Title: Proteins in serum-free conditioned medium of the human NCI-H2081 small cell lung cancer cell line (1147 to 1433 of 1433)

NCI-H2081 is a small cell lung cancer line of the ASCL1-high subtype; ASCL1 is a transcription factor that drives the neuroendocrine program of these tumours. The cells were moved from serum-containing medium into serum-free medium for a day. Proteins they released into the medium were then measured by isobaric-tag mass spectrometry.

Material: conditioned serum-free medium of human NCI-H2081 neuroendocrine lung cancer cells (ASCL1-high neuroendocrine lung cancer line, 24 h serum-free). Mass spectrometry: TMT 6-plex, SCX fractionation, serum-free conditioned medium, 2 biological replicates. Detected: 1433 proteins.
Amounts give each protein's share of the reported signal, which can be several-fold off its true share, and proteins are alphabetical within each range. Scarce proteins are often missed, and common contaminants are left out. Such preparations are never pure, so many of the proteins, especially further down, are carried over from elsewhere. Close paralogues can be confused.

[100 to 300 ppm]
ABCE1 ATP-binding cassette sub-family E member 1 [annotated in: cytoplasm and mitochondrion]
ABHD14B Putative protein-lysine deacylase ABHD14B [annotated in: cytoplasm and nucleus]
ADAM15 Disintegrin and metalloproteinase domain-containing protein 15 [annotated in: endomembrane system and cell junction]
ADAM17 Disintegrin and metalloproteinase domain-containing protein 17 [annotated in: cell membrane]
AIDA Axin interactor, dorsalization-associated protein
ASAH1 Acid ceramidase [annotated in: lysosome and secreted]
C1orf144 UPF0485 protein C1orf144
C21orf33 ES1 protein homolog, mitochondrial
CD3EAP DNA-directed RNA polymerase I subunit RPA34
COPS2 COP9 signalosome complex subunit 2 [annotated in: cytoplasm and nucleus]
COPS5 COP9 signalosome complex subunit 5 [annotated in: cytoplasm and cytosol]
CPB2 Carboxypeptidase B2 [annotated in: secreted]
CPNE1 Copine-1 [annotated in: nucleus and cytoplasm]
CTBP2 C-terminal-binding protein 2 [annotated in: nucleus and synapse]
CTNND1 Catenin delta-1 [annotated in: cell junction and adherens junction]
DARS Aspartyl-tRNA synthetase, cytoplasmic
DCHS1 Protocadherin-16 [annotated in: cell membrane]
DDR1 Epithelial discoidin domain-containing receptor 1 [annotated in: cell membrane and secreted]
DKC1 H/ACA ribonucleoprotein complex subunit DKC1 [annotated in: nucleus and nucleolus]
DTD1/HARS2 D-aminoacyl-tRNA deacylase 1 [annotated in: nucleus and cytoplasm]
EEA1 Early endosome antigen 1 [annotated in: cytoplasm and early endosome membrane]
EIF3K Eukaryotic translation initiation factor 3 subunit K [annotated in: nucleus and cytoplasm]
EIF3M Eukaryotic translation initiation factor 3 subunit M [annotated in: cytoplasm]
ERP44 Endoplasmic reticulum resident protein 44 [annotated in: endoplasmic reticulum]
FKBP2 Peptidyl-prolyl cis-trans isomerase FKBP2 [annotated in: endoplasmic reticulum]
FKBP9 Peptidyl-prolyl cis-trans isomerase FKBP9 [annotated in: endoplasmic reticulum]
FLRT3 Leucine-rich repeat transmembrane protein FLRT3 [annotated in: cell membrane and presynaptic cell membrane]
FNBP1L Formin-binding protein 1-like [annotated in: cytoplasm and cytoskeleton]
FSTL4 Follistatin-related protein 4 [annotated in: secreted]
GABARAP Gamma-aminobutyric acid receptor-associated protein [annotated in: cytoplasmic vesicle and autophagosome membrane]
HAT1 Histone acetyltransferase type B catalytic subunit [annotated in: nucleus and mitochondrion]
HGS Hepatocyte growth factor-regulated tyrosine kinase substrate [annotated in: cytoplasm and early endosome membrane]
HINT1 Adenosine 5'-monophosphoramidase HINT1 [annotated in: cytoplasm and nucleus]
HK1 Hexokinase-1 [annotated in: mitochondrion and cytoplasm]
IGFBP3 Insulin-like growth factor-binding protein 3 [annotated in: secreted and nucleus]
ITGA6 Integrin alpha-6 [annotated in: cell membrane]
KCTD12 BTB/POZ domain-containing protein KCTD12 [annotated in: presynaptic cell membrane and postsynaptic cell membrane]
KIAA1967 Protein KIAA1967
KLK14 Kallikrein-14 [annotated in: secreted and extracellular space]
LACTB2 Endoribonuclease LACTB2 [annotated in: mitochondrion]
LGI2 Leucine-rich repeat LGI family member 2 [annotated in: secreted]
LOC647983 hypothetical protein
LSM12 Protein LSM12 [annotated in: cytoplasm]
LSM4 U6 snRNA-associated Sm-like protein LSm4 [annotated in: nucleus]
LTBP1 Latent-transforming growth factor beta-binding protein 1 [annotated in: secreted and extracellular space]
METAP2 Methionine aminopeptidase 2 [annotated in: cytoplasm]
MRI1 Methylthioribose-1-phosphate isomerase [annotated in: nucleus and cytoplasm]
MTHFD1 C-1-tetrahydrofolate synthase, cytoplasmic [annotated in: cytoplasm]
NAGK N-acetyl-D-glucosamine kinase
NDRG1 Protein NDRG1 [annotated in: cytoplasm and cytosol]
NDRG3 Protein NDRG3
NLGN1 Neuroligin-1 [annotated in: cell membrane and postsynaptic density]
NT5DC1 5'-nucleotidase domain-containing protein 1
PAFAH1B3 Platelet-activating factor acetylhydrolase IB subunit alpha1 [annotated in: cytoplasm]
PCBD1 Pterin-4-alpha-carbinolamine dehydratase [annotated in: cytoplasm and nucleus]
PCDH1 Protocadherin-1 [annotated in: cell junction and cell membrane]
PCSK1N ProSAAS [annotated in: secreted and Golgi]
PDCL3 Phosducin-like protein 3 [annotated in: cytoplasm and perinuclear region]
PDLIM5 PDZ and LIM domain protein 5 [annotated in: postsynaptic density and presynapse]
PITPNA Phosphatidylinositol transfer protein alpha isoform [annotated in: cytoplasm and nucleus]
PPA2 Inorganic pyrophosphatase 2, mitochondrial [annotated in: mitochondrion]
PPM1A Protein phosphatase 1A [annotated in: nucleus and cytoplasm]
PPP1CA Serine/threonine-protein phosphatase PP1-alpha catalytic subunit [annotated in: cytoplasm and nucleus]
PSMB2 Proteasome subunit beta type-2 [annotated in: cytoplasm and nucleus]
PSMD10 26S proteasome non-ATPase regulatory subunit 10 [annotated in: cytoplasm and nucleus]
RPL36A/HNRNPH2 Large ribosomal subunit protein eL42 [annotated in: cytoplasm]
RPS27 Small ribosomal subunit protein eS27 [annotated in: cytoplasm and nucleus]
RRP15 RRP15-like protein
SEMA7A Semaphorin-7A [annotated in: cell membrane]
SEPHS1 Selenide, water dikinase 1 [annotated in: cell membrane and nucleus]
SH3GLB2 Endophilin-B2 [annotated in: cytoplasm]
SNX2 Sorting nexin-2 [annotated in: early endosome membrane and cell projection]
SNX6 Sorting nexin-6 [annotated in: early endosome and early endosome membrane]
SOD2 Superoxide dismutase [Mn], mitochondrial [annotated in: mitochondrion]
SPP1 Osteopontin [annotated in: secreted]
SRRT Serrate RNA effector molecule homolog [annotated in: nucleus and nucleoplasm]
TUBB2B Tubulin beta-2B chain [annotated in: cytoplasm and cytoskeleton]
TUFM Elongation factor Tu, mitochondrial [annotated in: mitochondrion]
UBE2S Ubiquitin-conjugating enzyme E2 S
UBTF Nucleolar transcription factor 1 [annotated in: nucleus and nucleolus]
WDR77 Methylosome protein WDR77 [annotated in: nucleus and cytoplasm]
XPO1 Exportin-1 [annotated in: cytoplasm and nucleus]

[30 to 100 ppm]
AAMP Angio-associated migratory cell protein [annotated in: cell membrane and cytoplasm]
ACO2 Aconitate hydratase, mitochondrial [annotated in: mitochondrion]
ACY1 Aminoacylase-1 [annotated in: cytoplasm]
ANKMY2 Ankyrin repeat and MYND domain-containing protein 2 [annotated in: cell projection and cilium]
ANP32E Acidic leucine-rich nuclear phosphoprotein 32 family member E [annotated in: cytoplasm and nucleus]
APRT Adenine phosphoribosyltransferase [annotated in: cytoplasm]
ARPC5 Actin-related protein 2/3 complex subunit 5 [annotated in: cytoplasm and cytoskeleton]
ARSA Arylsulfatase A [annotated in: endoplasmic reticulum and lysosome]
ATP1A2 Sodium/potassium-transporting ATPase subunit alpha-2 [annotated in: membrane and cell membrane]
ATP6AP1 V-type proton ATPase subunit S1 [annotated in: endoplasmic reticulum and cytoplasmic vesicle]
AXL Tyrosine-protein kinase receptor UFO [annotated in: cell membrane]
B3GNT2 N-acetyllactosaminide beta-1,3-N-acetylglucosaminyltransferase 2 [annotated in: Golgi]
B3GNT5 Lactosylceramide 1,3-N-acetyl-beta-D-glucosaminyltransferase [annotated in: Golgi]
BLVRA Biliverdin reductase A [annotated in: cytoplasm and cytosol]
BMP1 Bone morphogenetic protein 1 [annotated in: Golgi and secreted]
BRCC3 Lys-63-specific deubiquitinase BRCC36 [annotated in: nucleus and cytoplasm]
BUD31 Protein BUD31 homolog [annotated in: nucleus]
C12orf5 Probable fructose-2,6-bisphosphatase TIGAR
C1QBP Complement component 1 Q subcomponent-binding protein, mitochondrial [annotated in: mitochondrion and nucleus]
C21orf59 Uncharacterized protein C21orf59
CA11 Carbonic anhydrase-related protein 11 [annotated in: secreted]
CALD1 Caldesmon [annotated in: cytoplasm and cytoskeleton]
CD59 CD59 glycoprotein [annotated in: cell membrane and secreted]
CD81 CD81 antigen [annotated in: cell membrane and basolateral cell membrane]
CD9 CD9 antigen [annotated in: cell membrane and membrane]
CDKN2A Cyclin-dependent kinase inhibitor
CEACAM6 Cell adhesion molecule CEACAM6 [annotated in: cell membrane and apical cell membrane]
CELSR3 Cadherin EGF LAG seven-pass G-type receptor 3 [annotated in: cell membrane]
CIRBP Cold-inducible RNA-binding protein [annotated in: nucleus and nucleoplasm]
CLEC3B Tetranectin [annotated in: secreted]
CNN2 Calponin-2
CNPY2 Protein canopy homolog 2 [annotated in: endoplasmic reticulum]
COL14A1 Collagen alpha-1(XIV) chain [annotated in: secreted and extracellular space]
COL2A1 Collagen alpha-1(II) chain [annotated in: secreted and extracellular space]
CREG1 Protein CREG1 [annotated in: secreted]
CSTB Cystatin-B [annotated in: cytoplasm and nucleus]
CTNNA1 Catenin alpha-1 [annotated in: cytoplasm and cytoskeleton]
CTSL1 Cathepsin L1
CUL5 Cullin-5 [annotated in: nucleus]
DAZAP1 DAZ-associated protein 1 [annotated in: cytoplasm and nucleus]
DCTPP1 dCTP pyrophosphatase 1 [annotated in: mitochondrion and nucleus]
DDX21 Nucleolar RNA helicase 2 [annotated in: nucleus and nucleolus]
DDX49 Probable ATP-dependent RNA helicase DDX49 [annotated in: nucleus and nucleolus]
DHX38 Pre-mRNA-splicing factor ATP-dependent RNA helicase PRP16 [annotated in: nucleus]
DLG1 Disks large homolog 1 [annotated in: cell membrane and basolateral cell membrane]
DLL1 Delta-like protein 1 [annotated in: apical cell membrane and cell junction]
DLL3 Delta-like protein 3 [annotated in: membrane]
DNER Delta and Notch-like epidermal growth factor-related receptor [annotated in: cell membrane]
DYNC1LI2 Cytoplasmic dynein 1 light intermediate chain 2 [annotated in: cytoplasm and cytoskeleton]
EFNA5 Ephrin-A5 [annotated in: cell membrane and membrane]
EIF2S2 Eukaryotic translation initiation factor 2 subunit 2 [annotated in: cytoplasm and cytosol]
EIF3E Eukaryotic translation initiation factor 3 subunit E [annotated in: cytoplasm and nucleus]
EIF3L Eukaryotic translation initiation factor 3 subunit L [annotated in: cytoplasm]
EIF6 Eukaryotic translation initiation factor 6 [annotated in: cytoplasm and nucleus]
EPRS Bifunctional aminoacyl-tRNA synthetase
EPS15 Epidermal growth factor receptor substrate 15 [annotated in: cytoplasm and cell membrane]
EPS15L1 Epidermal growth factor receptor substrate 15-like 1 [annotated in: cell membrane and nucleus]
ETFA Electron transfer flavoprotein subunit alpha, mitochondrial [annotated in: mitochondrion]
FBN2 Fibrillin-2 [annotated in: secreted and extracellular space]
FIP1L1 Pre-mRNA 3'-end-processing factor FIP1 [annotated in: nucleus]
FLJ10357 Protein SOLO
FMOD Fibromodulin [annotated in: secreted and extracellular space]
FN3KRP Ketosamine-3-kinase
FSTL3 Follistatin-related protein 3 [annotated in: secreted and nucleus]
FUCA2 Plasma alpha-L-fucosidase [annotated in: secreted]
GALNS N-acetylgalactosamine-6-sulfatase [annotated in: lysosome]
GMPR2 GMP reductase 2
GPC4 Glypican-4 [annotated in: cell membrane and secreted]
HDHD2 Haloacid dehalogenase-like hydrolase domain-containing protein 2
HDLBP Vigilin [annotated in: cytoplasm and nucleus]
HN1L Hematological and neurological expressed 1-like protein
HNRNPH2 Heterogeneous nuclear ribonucleoprotein H2 [annotated in: nucleus and nucleoplasm]
HSPB11 Heat shock protein beta-11
ICOSLG ICOS ligand [annotated in: cell membrane]
IDE Insulin-degrading enzyme [annotated in: cytoplasm and cytosol]
IGFBP6 Insulin-like growth factor-binding protein 6 [annotated in: secreted]
IL17C Interleukin-17C [annotated in: secreted]
IMPAD1 Inositol monophosphatase 3
IPI:IPI00883655.1 Dihydropyrimidinase-like 2 long form
IPI:IPI00910585.1 cDNA FLJ51241, highly similar to Nidogen-1
IPI:IPI00911047.1 cDNA FLJ58131, highly similar to Secretogranin-1
ITM2B Integral membrane protein 2B [annotated in: Golgi and cell membrane]
KIAA0494 EF-hand domain-containing protein KIAA0494
KRT19 Keratin, type I cytoskeletal 19
L1CAM Neural cell adhesion molecule L1 [annotated in: cell membrane and cell projection]
LGALS7 Galectin-7 [annotated in: cytoplasm and nucleus]
LOC643287 similar to prothymosin alpha
LYPLA2 Acyl-protein thioesterase 2 [annotated in: cytoplasm]
M6PRBP1 Mannose-6-phosphate receptor-binding protein 1
MAGOHB Protein mago nashi homolog 2 [annotated in: nucleus]
MAN2B1 Lysosomal alpha-mannosidase [annotated in: lysosome]
MAP2K1 Dual specificity mitogen-activated protein kinase kinase 1 [annotated in: cytoplasm and cytoskeleton]
MAPKSP1 Mitogen-activated protein kinase scaffold protein 1
MINPP1 Multiple inositol polyphosphate phosphatase 1 [annotated in: endoplasmic reticulum and secreted]
NAGA Alpha-N-acetylgalactosaminidase [annotated in: lysosome]
NAGLU Alpha-N-acetylglucosaminidase [annotated in: lysosome]
NECAP2 Adaptin ear-binding coat-associated protein 2 [annotated in: cytoplasmic vesicle and clathrin-coated vesicle membrane]
NEU1 Sialidase-1 [annotated in: lysosome and cell membrane]
NID2 Nidogen-2 [annotated in: secreted and extracellular space]
NIF3L1 NIF3-like protein 1 [annotated in: cytoplasm and nucleus]
NIT2 Omega-amidase NIT2 [annotated in: cytoplasm]
NPTN Neuroplastin [annotated in: cell membrane and postsynaptic density]
NSUN2 RNA cytosine C(5)-methyltransferase NSUN2 [annotated in: nucleus and nucleolus]
OPA1 Dynamin-like GTPase OPA1, mitochondrial [annotated in: mitochondrion]
PAF1 RNA polymerase II-associated factor 1 homolog [annotated in: nucleus]
PAFAH1B2 Platelet-activating factor acetylhydrolase IB subunit alpha2 [annotated in: cytoplasm]
PAK1 Serine/threonine-protein kinase PAK 1 [annotated in: cytoplasm and cell junction]
PCDH20 Protocadherin-20 [annotated in: cell membrane]
PCOLCE Procollagen C-endopeptidase enhancer 1 [annotated in: secreted]
PDGFRL Platelet-derived growth factor receptor-like protein [annotated in: secreted]
PDLIM4 PDZ and LIM domain protein 4 [annotated in: cytoplasm and cytoskeleton]
PDXK Pyridoxal kinase [annotated in: cytoplasm and cytosol]
PEA15 Astrocytic phosphoprotein PEA-15 [annotated in: cytoplasm]
PLOD1 Procollagen-lysine,2-oxoglutarate 5-dioxygenase 1 [annotated in: rough endoplasmic reticulum membrane]
POLR2E DNA-directed RNA polymerases I, II, and III subunit RPABC1 [annotated in: nucleus and nucleolus]
PRKDC DNA-dependent protein kinase catalytic subunit [annotated in: nucleus and nucleolus]
PRODH2 Hydroxyproline dehydrogenase
PROS1 Vitamin K-dependent protein S [annotated in: secreted]
PROSC Proline synthetase co-transcribed bacterial homolog protein
PRPF4 U4/U6 small nuclear ribonucleoprotein Prp4 [annotated in: nucleus]
PRSS22 Brain-specific serine protease 4 [annotated in: secreted]
PSMB3 Proteasome subunit beta type-3 [annotated in: cytoplasm and nucleus]
PSMB4 Proteasome subunit beta type-4 [annotated in: cytoplasm and nucleus]
PSMD6 26S proteasome non-ATPase regulatory subunit 6
PTPRU Receptor-type tyrosine-protein phosphatase U [annotated in: cell junction and cell membrane]
PURB Transcriptional regulator protein Pur-beta [annotated in: nucleus]
PWP1 Periodic tryptophan protein 1 homolog [annotated in: nucleus and nucleolus]
PYGB Glycogen phosphorylase, brain form
QARS cDNA FLJ75085, highly similar to Homo sapiens glutaminyl-tRNA synthetase (QARS), mRNA
RAD21 Double-strand-break repair protein rad21 homolog [annotated in: nucleus and chromosome]
RANBP3 Ran-binding protein 3 [annotated in: cytoplasm and nucleus]
RBM10 Putative uncharacterized protein DKFZp686E2459
RBM3 RNA-binding protein 3 [annotated in: nucleus and cytoplasm]
RCC1 Regulator of chromosome condensation [annotated in: nucleus and chromosome]
RPA3 Replication protein A 14 kDa subunit [annotated in: nucleus]
RPLP1 Large ribosomal subunit protein P1
RPN1 Dolichyl-diphosphooligosaccharide--protein glycosyltransferase subunit 1 [annotated in: endoplasmic reticulum and melanosome]
RPS20 Small ribosomal subunit protein uS10 [annotated in: cytoplasm]
RPS4X Small ribosomal subunit protein eS4, X isoform [annotated in: cytoplasm and nucleus]
RRBP1 Ribosome-binding protein 1 [annotated in: endoplasmic reticulum]
RSU1 Ras suppressor protein 1
SEMA3C Semaphorin-3C [annotated in: secreted]
SEMA4C Semaphorin-4C [annotated in: postsynaptic density membrane and cytoplasmic vesicle]
SERPINH1 Serpin H1 [annotated in: endoplasmic reticulum]
SKP1 S-phase kinase-associated protein 1
SLC39A6 Zinc transporter ZIP6 [annotated in: cell membrane and cell projection]
SMAP1 Stromal membrane-associated protein 1 [annotated in: cell membrane]
SMARCE1 SWI/SNF-related matrix-associated actin-dependent regulator of chromatin subfamily E member 1 [annotated in: nucleus]
SMOC2 SPARC-related modular calcium-binding protein 2 [annotated in: secreted and extracellular space]
SNRNP200 U5 small nuclear ribonucleoprotein 200 kDa helicase [annotated in: nucleus]
SNRPB Small nuclear ribonucleoprotein-associated proteins B and B' [annotated in: cytoplasm and cytosol]
STAMBP STAM-binding protein [annotated in: nucleus and membrane]
STC2 Stanniocalcin-2 [annotated in: secreted]
STK33 Serine/threonine-protein kinase 33 [annotated in: cytoplasm and cytoskeleton]
STXBP2 Syntaxin-binding protein 2
SUPT5H Transcription elongation factor SPT5 [annotated in: nucleus]
THBS3 Thrombospondin-3
TMOD3 Tropomodulin-3 [annotated in: cytoplasm and cytoskeleton]
TRA2A Transformer-2 protein homolog alpha [annotated in: nucleus]
TSTA3 GDP-L-fucose synthetase
TTYH3 Protein tweety homolog 3 [annotated in: cell membrane]
TUBB6 Tubulin beta-6 chain [annotated in: cytoplasm and cytoskeleton]
TXNDC17 Thioredoxin domain-containing protein 17 [annotated in: cytoplasm]
UBA3 NEDD8-activating enzyme E1 catalytic subunit
UBQLN4 Ubiquilin-4 [annotated in: nucleus and cytoplasm]
UBR7 Putative E3 ubiquitin-protein ligase UBR7
UBXN1 UBX domain-containing protein 1 [annotated in: cytoplasm]
UGCGL1 UDP-glucose:glycoprotein glucosyltransferase 1
VNN1 Pantetheinase [annotated in: cell membrane]
VPS25 Vacuolar protein-sorting-associated protein 25 [annotated in: cytoplasm and endosome membrane]
XPNPEP1 Xaa-Pro aminopeptidase 1 [annotated in: cytoplasm and cytosol]

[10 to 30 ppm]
A2LD1 AIG2-like domain-containing protein 1
CDH13 Cadherin-13 [annotated in: cell membrane and cytoplasm]
DNAH2 Dynein axonemal heavy chain 2 [annotated in: cytoplasm and cytoskeleton]
EXOSC5 Exosome complex component RRP46 [annotated in: nucleus and nucleolus]
GAMT Guanidinoacetate N-methyltransferase
GPS1 COP9 signalosome complex subunit 1 [annotated in: cytoplasm and nucleus]
HNRNPUL2 Heterogeneous nuclear ribonucleoprotein U-like protein 2 [annotated in: nucleus]
IPI:IPI00383754.1 Tryptophanyl-tRNA synthetase
IPI:IPI00550731.2 Putative uncharacterized protein
KPNA3 Importin subunit alpha-4 [annotated in: cytoplasm and nucleus]
LANCL1 Glutathione S-transferase LANCL1 [annotated in: cytoplasm and cell membrane]
LOC100131813 similar to hCG2041218
NCOA5 Nuclear receptor coactivator 5 [annotated in: nucleus]
NPTXR Neuronal pentraxin receptor [annotated in: membrane]
NRXN1 Neurexin-1-alpha
NT5E 5'-nucleotidase [annotated in: cell membrane]
OS9 Protein OS-9 [annotated in: endoplasmic reticulum]
PICALM Phosphatidylinositol-binding clathrin assembly protein [annotated in: cell membrane and membrane]
PPP4R1 Serine/threonine-protein phosphatase 4 regulatory subunit 1
PTPLAD1 Protein tyrosine phosphatase-like protein PTPLAD1
PTPRG Receptor-type tyrosine-protein phosphatase gamma [annotated in: membrane]
PURA Transcriptional activator protein Pur-alpha [annotated in: nucleus]
RAB3IP Rab-3A-interacting protein [annotated in: cytoplasm and nucleus]
RPS5 Small ribosomal subunit protein uS7 [annotated in: cytoplasm and nucleus]
SAA1/SAA2 Serum amyloid A-1 protein [annotated in: secreted]
TGM2 Protein-glutamine gamma-glutamyltransferase 2 [annotated in: cytoplasm and cytosol]

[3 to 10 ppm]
DNAJC3 DnaJ homolog subfamily C member 3 [annotated in: endoplasmic reticulum]
FURIN Furin [annotated in: Golgi and cell membrane]
HUWE1 E3 ubiquitin-protein ligase HUWE1 [annotated in: cytoplasm and nucleus]
LIPG Endothelial lipase [annotated in: secreted]
PFAS Phosphoribosylformylglycinamidine synthase [annotated in: cytoplasm]
POLDIP2 Polymerase delta-interacting protein 2 [annotated in: mitochondrion and nucleus]
RPL10P16 similar to QM protein isoform 1
ZNF548 Zinc finger protein 548 [annotated in: nucleus]